## Glycine max LOC100792750 Glycerophosphodiester phosphodiesterase

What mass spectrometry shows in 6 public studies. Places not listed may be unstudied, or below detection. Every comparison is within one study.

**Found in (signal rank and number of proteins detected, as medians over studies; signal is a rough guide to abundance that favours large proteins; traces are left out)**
- root | #220 of 5500 (1 study)
- leaf | #350 of 1800 (4 studies, 250 to 980)
- leaf (Glycine max with Tetranychus urticae) | #550 of 840 (1 study)
- alternative protein food | #2400 of 4300 (1 study)